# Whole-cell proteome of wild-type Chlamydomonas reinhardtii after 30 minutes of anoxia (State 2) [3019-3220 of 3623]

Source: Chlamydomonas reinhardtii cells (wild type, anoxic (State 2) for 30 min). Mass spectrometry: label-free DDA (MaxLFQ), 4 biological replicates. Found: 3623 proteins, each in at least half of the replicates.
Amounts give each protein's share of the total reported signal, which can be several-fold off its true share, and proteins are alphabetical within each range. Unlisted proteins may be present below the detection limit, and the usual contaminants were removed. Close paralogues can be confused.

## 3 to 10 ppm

| Gene name | Protein name |
| --- | --- |
| CHLRE_01g002050v5 | APT1 Acid phosphatase aka Cre01.g002050_4532.1 |
| CHLRE_01g005813v5 | __unknown protein__ aka POB31 aka Cre01.g005813_4532.1 |
| CHLRE_01g009300v5 | __unknown protein__ aka Cre01.g009300_4532.1 |
| CHLRE_01g010848v5 | __unknown protein__ |
| CHLRE_01g017200v5 | FKB99 Peptidyl-prolyl cis-trans isomerase, FKBP-type aka Cre01.g017200_4532.1 |
| CHLRE_01g022250v5 | MRPL3 Mitochondrial ribosomal protein L3 |
| CHLRE_01g023300v5 | __unknown protein__ aka Cre01.g023300_4532.2 aka Cre01.g023300_4532.4 aka Cre01.g023300_4532.3 |
| CHLRE_01g025500v5 | __unknown protein__ aka Cre01.g025500_4532.1 |
| CHLRE_01g028500v5 | __unknown protein__ aka Cre01.g028500_4532.1 |
| CHLRE_01g035000v5 | __unknown protein__ aka Cre01.g035000_4532.1 |
| CHLRE_01g037400v5 | CYN19-1 Cyclophilin |
| CHLRE_01g041450v5 | Phosphoprotein phosphatase 2C-related aka Cre01.g041450_4532.1 |
| CHLRE_01g042550v5 | __unknown protein__ aka Cre01.g042550_4532.1 aka Cre01.g042550_4532.2 |
| CHLRE_01g048850v5 | __unknown protein__ aka Cre01.g048850_4532.1 |
| CHLRE_02g083300v5 | __unknown protein__ aka Cre02.g083300_4532.1 |
| CHLRE_02g084650v5 | __unknown protein__ aka Cre02.g084650_4532.1 |
| CHLRE_02g086300v5 | __unknown protein__ |
| CHLRE_02g088750v5 | ATR2 ATM/ATR-related phosphatidylinositol 3-kinase aka Cre02.g088750_4532.1 |
| CHLRE_02g095111v5 | Vacuolar Sorting Receptor aka VSR1 aka Cre02.g095111_4532.1 |
| CHLRE_02g103000v5 | DNA methylase in the FkbM family |
| CHLRE_02g109050v5 | OPR5 OctotricoPeptide Repeat Protein |
| CHLRE_02g114700v5 | RSP12 Radial spoke protein 12 aka Cre02.g114700_4532.1 |
| CHLRE_02g114850v5 | __unknown protein__ |
| CHLRE_02g117850v5 | __unknown protein__ aka Cre02.g117850_4532.1 |
| CHLRE_02g141506v5 | __unknown protein__ |
| CHLRE_02g143635v5 | __unknown protein__ aka Cre02.g143635_4532.1 |
| CHLRE_02g147700v5 | __unknown protein__ aka Cre02.g147700_4532.1 |
| CHLRE_03g144164v5 | RSEP2 Intramembrane metalloprotease aka Cre03.g144164_4532.1 |
| CHLRE_03g148300v5 | __unknown protein__ |
| CHLRE_03g150700v5 | __unknown protein__ aka Cre03.g150700_4532.1 |
| CHLRE_03g155300v5 | PHC29 Pherophorin-chlamydomonas homolog 29 aka Cre03.g155300_4532.1 aka Cre03.g155300_4532.2 |
| CHLRE_03g167400v5 | __unknown protein__ aka Cre03.g167400_4532.1 |
| CHLRE_03g179901v5 | __unknown protein__ aka MRPL116 aka Cre03.g179901_4532.1 |
| CHLRE_03g185200v5 | CPL3 protein ser/thr phosphatase aka Cre03.g185200_4532.1 |
| CHLRE_03g187150v5 | __unknown protein__ |
| CHLRE_03g193150v5 | __unknown protein__ aka Cre03.g193150_4532.1 |
| CHLRE_03g195500v5 | TGL9 Triacylglycerol lipase |
| CHLRE_03g197750v5 | GPX3 Glutathione peroxidase aka Cre03.g197750_4532.1 |
| CHLRE_03g199983v5 | __unknown protein__ aka Cre03.g199983_4532.1 |
| CHLRE_03g201327v5 | Aldo/keto reductase aka Cre03.g201327_4532.1 |
| CHLRE_03g205809v5 | __unknown protein__ |
| CHLRE_04g215350v5 | __unknown protein__ aka Cre04.g215350_4532.1 |
| CHLRE_04g215750v5 | __unknown protein__ aka Cre04.g215750_4532.1 |
| CHLRE_04g217949v5 | AXL6 Arabinose chain extension enzyme like protein 6 |
| CHLRE_04g221450v5 | PHC54 Pherophorin-chlamydomonas homolog 54 aka Cre04.g221450_4532.1 |
| CHLRE_04g223300v5 | CCP1 Low-CO2-inducible chloroplast envelope protein aka Cre04.g223300_4532.1 aka Cre04.g223300_4532.2 |
| CHLRE_04g226450v5 | PRP17 Nuclear pre-mRNA splicing factor, component of the spliceosome aka Cre04.g226450_4532.2 |
| CHLRE_04g227900v5 | PF20 WD-repeat protein of flagellum central pair |
| CHLRE_05g233300v5 | __unknown protein__ aka Cre05.g233300_4532.1 |
| CHLRE_05g236050v5 | __unknown protein__ |
| CHLRE_05g244800v5 | Protein with predicted nucleoside-diphosphate-sugar epimerase activity aka Cre05.g244800_4532.1 |
| CHLRE_06g251350v5 | __unknown protein__ |
| CHLRE_06g261400v5 | __unknown protein__ |
| CHLRE_06g263700v5 | __unknown protein__ aka Cre06.g263700_4532.1 |
| CHLRE_06g272000v5 | __unknown protein__ aka Cre06.g272000_4532.1 |
| CHLRE_06g278150v5 | __unknown protein__ |
| CHLRE_06g278172v5 | __unknown protein__ aka OPR59 aka Cre06.g278173_4532.2 |
| CHLRE_06g278202v5 | __unknown protein__ aka Cre06.g278202_4532.1 |
| CHLRE_06g284050v5 | TAF1 Transcription activation factor, putative SWR-C component aka Cre06.g284050_4532.1 |
| CHLRE_06g302850v5 | __unknown protein__ aka Cre06.g302850_4532.1 |
| CHLRE_06g303650v5 | __unknown protein__ aka Cre06.g303650_4532.1 |
| CHLRE_06g307250v5 | __unknown protein__ aka Cre06.g307250_4532.1 |
| CHLRE_06g308150v5 | DNJ23 DnaJ-like protein aka Cre06.g308150_4532.1 |
| CHLRE_06g309550v5 | __unknown protein__ |
| CHLRE_07g312900v5 | __unknown protein__ aka Cre07.g312900_4532.1 aka Cre07.g312900_4532.2 |
| CHLRE_07g320600v5 | __unknown protein__ |
| CHLRE_07g325762v5 | DRC11 Nexin-dynein regulatory complex 11 aka Cre07.g325762_4532.1 |
| CHLRE_07g329000v5 | CPLD47 conserved expressed membrane protein |
| CHLRE_07g330750v5 | PHC43 Pherophorin-chlamydomonas homolog 43 |
| CHLRE_07g334200v5 | HEL38 DEAD box ATP-dependent RNA helicase aka Cre07.g334200_4532.1 |
| CHLRE_07g337800v5 | MRPS17 Mitochondrial ribosomal protein S17 aka Cre07.g337800_4532.1 |
| CHLRE_07g339350v5 | __unknown protein__ aka Cre07.g339350_4532.1 |
| CHLRE_07g340900v5 | __unknown protein__ aka Cre07.g340900_4532.1 aka Cre07.g340900_4532.2 aka Cre07.g340900_4532.3 |
| CHLRE_07g343850v5 | __unknown protein__ aka Cre07.g343850_4532.1 |
| CHLRE_07g345300v5 | UAP1 UDP-N-acetylglucosamine-pyrophosphorylase-related protein |
| CHLRE_07g347500v5 | OPR31 OctotricoPeptide Repeat Protein aka Cre07.g347500_4532.1 |
| CHLRE_07g349300v5 | HEL41 DEAD box ATP-dependent RNA helicase |
| CHLRE_07g352300v5 | __unknown protein__ aka Cre07.g352300_4532.1 |
| CHLRE_07g352450v5 | Short-chain dehydrogenase/reductase aka Cre07.g352450_4532.1 |
| CHLRE_08g364300v5 | FAP29 von Willebrand Factor Type A Domain Flagellar Associated Protein 29 aka Cre08.g364300_4532.1 |
| CHLRE_08g367550v5 | FAP291 Flagellar Associated Protein 291 aka Cre08.g367550_4532.1 |
| CHLRE_08g375200v5 | __unknown protein__ aka Cre08.g375200_4532.1 aka Cre08.g375200.t2.1 |
| CHLRE_08g377200v5 | SNF2-related DNA/RNA helicase |
| CHLRE_08g378200v5 | Pyridoxamine 5'-phosphate oxidase |
| CHLRE_08g384864v5 | __unknown protein__ aka Cre08.g384864_4532.1 |
| CHLRE_09g386113v5 | __unknown protein__ aka Cre09.g386113_4532.1 |
| CHLRE_09g386731v5 | __unknown protein__ |
| CHLRE_09g388282v5 | MRPS18 Mitochondrial ribosomal protein S18 |
| CHLRE_09g389578v5 | PSBP5 PsbP-like protein of thylakoid lumen aka Cre09.g389578_4532.1 |
| CHLRE_09g389652v5 | __unknown protein__ aka Cre09.g389652_4532.1 |
| CHLRE_09g389763v5 | HPAT4 Hydroxyproline O-arabinosyl transferase 4 aka Cre09.g389763_4532.3 |
| CHLRE_09g391171v5 | __unknown protein__ aka Cre09.g391171_4532.1 |
| CHLRE_09g391450v5 | HCP1 Hybrid-cluster protein aka Cre09.g391450_4532.1 |
| CHLRE_09g392282v5 | DHC2 Axonemal Dynein Heavy Chain 2 |
| CHLRE_09g394510v5 | __unknown protein__ aka Cre09.g394510_4532.1 |
| CHLRE_09g394700v5 | RNZ1 Ribonuclease Z aka Cre09.g394700_4532.1 |
| CHLRE_09g394954v5 | __unknown protein__ |
| CHLRE_09g401050v5 | __unknown protein__ aka Cre09.g401050_4532.1 |
| CHLRE_09g401700v5 | __unknown protein__ aka Cre09.g401700_4532.1 |
| CHLRE_09g402150v5 | __unknown protein__ |
| CHLRE_09g402750v5 | COG2 Component of oligomeric golgi complex aka Cre09.g402750_4532.1 |
| CHLRE_09g405450v5 | __unknown protein__ aka Cre09.g405450_4532.1 |
| CHLRE_09g408464v5 | __unknown protein__ aka Cre09.g408464_4532.1 |
| CHLRE_09g410300v5 | __unknown protein__ |
| CHLRE_10g420400v5 | __unknown protein__ |
| CHLRE_10g422201v5 | CTP4 Heavy metal transporting ATPase |
| CHLRE_10g422700v5 | S-adenosyl-L-methionine-dependent methyltransferase aka Cre10.g422700_4532.1 |
| CHLRE_10g423550v5 | threonine aldolase aka Cre10.g423550_4532.3 aka Cre10.g423550_4532.2 |
| CHLRE_10g424250v5 | FAP90 Flagellar Associated Protein 90 aka Cre10.g424250_4532.1 |
| CHLRE_10g428550v5 | Putative bifunctional enzyme 6-hydroxymethyl-7,8-dihydropterin pyrophosphokinase/7,8-dihydropteroate synthase aka Cre10.g428550_4532.1 |
| CHLRE_10g435400v5 | __unknown protein__ aka Cre10.g435400_4532.1 |
| CHLRE_10g437150v5 | PPR6 PPR-Cyclin protein aka Cre10.g437150_4532.1 |
| CHLRE_10g437850v5 | nuclear cap-binding protein subunit 2 aka CBP20 aka Cre10.g437850_4532.1 |
| CHLRE_10g438250v5 | LAT2 Latrunculin-B sensitive 2 aka Cre10.g438250_4532.1 |
| CHLRE_10g439000v5 | __unknown protein__ aka Cre10.g439000_4532.2 |
| CHLRE_10g441000v5 | __unknown protein__ aka Cre10.g441000_4532.1 |
| CHLRE_10g441500v5 | __unknown protein__ aka Cre10.g441500_4532.1 |
| CHLRE_10g446500v5 | CPL24 Conserved in the Plant Lineage aka Cre10.g446500_4532.1 |
| CHLRE_10g450850v5 | __unknown protein__ aka Cre10.g450850_4532.1 |
| CHLRE_10g461000v5 | __unknown protein__ |
| CHLRE_10g462700v5 | __unknown protein__ aka Cre10.g462700_4532.1 |
| CHLRE_10g464650v5 | CGL36 Conserved in the Green Lineage aka Cre10.g464650_4532.1 |
| CHLRE_11g467524v5 | __unknown protein__ |
| CHLRE_11g467538v5 | GOX8 Glyoxal oxidase 8 aka Cre11.g467538_4532.1 aka Cre11.g467538_4532.2 |
| CHLRE_11g467597v5 | __unknown protein__ |
| CHLRE_11g467639v5 | __unknown protein__ aka Cre11.g467639_4532.1 |
| CHLRE_11g468356v5 | __unknown protein__ |
| CHLRE_11g468400v5 | __unknown protein__ |
| CHLRE_11g477800v5 | HDA10 Histone deacetylase aka Cre11.g477800_4532.1 |
| CHLRE_11g481900v5 | __unknown protein__ aka Cre11.g481900_4532.1 |
| CHLRE_11g482001v5 | FAP208 Ankyrin Repeat Flagellar Associated Protein 208 |
| CHLRE_11g482900v5 | RAB20 Small Rab-related GTPase aka RAB18C aka Cre11.g482900_4532.1 |
| CHLRE_12g484250v5 | DHC1 Inner Arm Dynein Heavy Chain 1/f-alpha heavy chain aka Cre12.g484250_4532.1 aka Cre12.g484250_4532.5 |
| CHLRE_12g485750v5 | CGL128 Conserved in the Green Lineage aka Cre12.g485750_4532.1 |
| CHLRE_12g502800v5 | __unknown protein__ aka Cre12.g502800_4532.1 |
| CHLRE_12g508850v5 | Glutathione S-transferase aka GST8 aka Cre12.g508850_4532.1 |
| CHLRE_12g510300v5 | UBC21 E2 Ubiquitin conjugating enzyme |
| CHLRE_12g513700v5 | DEAD box ATP-dependent RNA helicase |
| CHLRE_12g519950v5 | FAP42 Adenylate/guanylate kinase-like Flagellar Associated Protein 42 aka Cre12.g519950_4532.1 |
| CHLRE_12g520450v5 | SGT1 Serine O-galactosyltransferase 1 |
| CHLRE_12g522000v5 | __unknown protein__ aka Cre12.g522000_4532.1 |
| CHLRE_12g522050v5 | __unknown protein__ aka Cre12.g522050_4532.1 |
| CHLRE_12g525650v5 | SUFS1 Group II cysteine desulfurase |
| CHLRE_12g527000v5 | __unknown protein__ aka CDPK14 aka Cre12.g527000_4532.1 |
| CHLRE_12g528900v5 | RBG1 60S ribosome subunit biogenesis protein aka Cre12.g528900_4532.1 |
| CHLRE_12g535900v5 | ARL1 ARF-like GTPase aka Cre12.g535900_4532.1 |
| CHLRE_12g540450v5 | __unknown protein__ aka Cre12.g540450_4532.1 |
| CHLRE_12g540550v5 | __unknown protein__ |
| CHLRE_12g541777v5 | CGL95 SET domain-containing protein |
| CHLRE_12g541850v5 | __unknown protein__ aka Cre12.g541850_4532.1 |
| CHLRE_12g544400v5 | Serine/threonine protein kinase aka Cre12.g544400_4532.1 |
| CHLRE_12g544700v5 | PUF3 Puf protein aka Cre12.g544700_4532.1 |
| CHLRE_12g552500v5 | __unknown protein__ aka Cre12.g552500_4532.1 |
| CHLRE_12g558250v5 | SNR7 Regulatory R-SNARE protein, Tomsyn/Sro family (R.Reg) aka Cre12.g558250_4532.1 |
| CHLRE_13g563850v5 | PRORP1 Protein-only RNase P |
| CHLRE_13g571450v5 | __unknown protein__ aka Cre13.g571450_4532.1 |
| CHLRE_13g571500v5 | CST2 Chlamydomonas-specific membrane transporter of unknown function aka Cre13.g571500_4532.1 |
| CHLRE_13g571750v5 | __unknown protein__ aka Cre13.g571750_4532.1 |
| CHLRE_13g573150v5 | Purine 5'-nucleotidase aka Cre13.g573150_4532.3 aka Cre13.g573150_4532.4 aka Cre13.g573150_4532.2 |
| CHLRE_13g574200v5 | PAP2 Class-I RNA Nucleotidyl-transferase aka Cre13.g574200_4532.1 |
| CHLRE_13g575850v5 | __unknown protein__ aka Cre13.g575850_4532.1 |
| CHLRE_13g577950v5 | VPS60 Subunit of the ESCRT-III complex aka Cre13.g577950_4532.1 |
| CHLRE_13g587000v5 | __unknown protein__ aka Cre13.g587000_4532.1 |
| CHLRE_13g604150v5 | __unknown protein__ |
| CHLRE_14g608850v5 | __unknown protein__ aka Cre14.g608850_4532.1 aka Cre14.g608850_4532.2 |
| CHLRE_14g613550v5 | HSP70H Heat shock protein 70H |
| CHLRE_14g626500v5 | __unknown protein__ |
| CHLRE_14g628050v5 | COG1 Component of oligomeric golgi complex aka Cre14.g628050_4532.1 |
| CHLRE_15g644051v5 | __unknown protein__ |
| CHLRE_16g648000v5 | __unknown protein__ |
| CHLRE_16g648050v5 | __unknown protein__ |
| CHLRE_16g649600v5 | PUF4 Puf protein aka Cre16.g649600_4532.1 |
| CHLRE_16g663150v5 | __unknown protein__ aka Cre16.g663150_4532.2 |
| CHLRE_16g670050v5 | __unknown protein__ aka Cre16.g670050_4532.1 |
| CHLRE_16g673700v5 | __unknown protein__ aka Cre16.g673700_4532.1 |
| CHLRE_16g675300v5 | PHT8 Sodium-dependent phosphate transporter, major facilitator superfamily |
| CHLRE_16g675850v5 | __unknown protein__ aka Cre16.g675850_4532.1 |
| CHLRE_16g676600v5 | __unknown protein__ |
| CHLRE_16g682350v5 | __unknown protein__ aka Cre16.g682350_4532.1 |
| CHLRE_16g682750v5 | __unknown protein__ aka Cre16.g682750_4532.1 |
| CHLRE_16g683350v5 | TEH6 Acyl-CoA thioesterase-like protein |
| CHLRE_16g683500v5 | HEL64 DEAD/DEAH box helicase aka Cre16.g683500_4532.1 |
| CHLRE_16g684900v5 | __unknown protein__ |
| CHLRE_16g687742v5 | __unknown protein__ |
| CHLRE_16g688526v5 | __unknown protein__ aka Cre16.g688526_4532.1 |
| CHLRE_16g692751v5 | PDI3 Protein disulfide isomerase aka Cre16.g692751_4532.1 |
| CHLRE_16g695300v5 | __unknown protein__ aka Cre16.g695300_4532.1 |
| CHLRE_17g700250v5 | __unknown protein__ aka Cre17.g700250_4532.1 |
| CHLRE_17g703850v5 | DCC1 Outer Arm Dynein Docking Complex 1 aka Cre17.g703850_4532.1 aka Cre17.g703850_4532.2 |
| CHLRE_17g726700v5 | __unknown protein__ aka Cre17.g726700_4532.1 |
| CHLRE_17g739250v5 | FAP402 Flagellar Associated Protein Kinase 402 |
| CHLRE_17g743597v5 | __unknown protein__ |
| Cre09.g389089.t1.2 | CNX5 Molybdopterin cofactor sulfurase aka NOFNIR1 aka Cre09.g389089_4532.1 |
| Cre09.g394880.t1.1 | __unknown protein__ aka Cre09.g394880_4532.1 |
| Cre16.g671350.t1.2 | ARS2 Periplasmic arylsulfatase aka Cre16.g671350_4532.1 aka Cre16.g671350_4532.2 |
| Cre17.g711150.t1.2 | FAD2 Fatty acid desaturase, delta-12 aka Cre17.g711150_4532.1 |
| Cre17.g802119_4532.1 | __unknown protein__ |
| dnaaf10 | Dynein axonemal assembly factor 10 |
| DRC3 | Dynein regulatory complex subunit 3 |
| ODA1 | Outer dynein arm protein 1 |
| RSP4 | Flagellar radial spoke protein 4 |
| RSP6 | Flagellar radial spoke protein 6 |